## Oryza sativa LOC_Os03g10060 – Small ribosomal subunit protein uS10c

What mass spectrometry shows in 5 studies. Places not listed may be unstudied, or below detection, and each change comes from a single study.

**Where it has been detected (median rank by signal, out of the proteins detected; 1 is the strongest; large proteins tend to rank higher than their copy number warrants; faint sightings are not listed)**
• leaf; rank 730 of 2900 (3 studies, 100 to 1200)
• seedling; rank 1100 of 4200 (1 study)
• shoot; rank 1400 of 4300 (1 study)
• shoot (Oryza sativa with Rhizoctonia solani); rank 1600 of 4300 (1 study)
• leaf (Oryza sativa with Magnaporthe oryzae); rank 1600 of 2300 (1 study)